STPG4 (Calmodulin), Sus scrofa

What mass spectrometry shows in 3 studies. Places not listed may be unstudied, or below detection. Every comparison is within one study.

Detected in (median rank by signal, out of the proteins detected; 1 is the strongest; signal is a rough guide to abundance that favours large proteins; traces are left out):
skeletal muscle — no. 53 of 780 (1 study)
artery — no. 1000 of 2100 (1 study)

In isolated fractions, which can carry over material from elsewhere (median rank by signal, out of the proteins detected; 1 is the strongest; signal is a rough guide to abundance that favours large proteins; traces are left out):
small intestine, extracellular matrix — no. 41 of 700 (1 study)
artery, decellularized extracellular matrix — no. 260 of 2400 (1 study)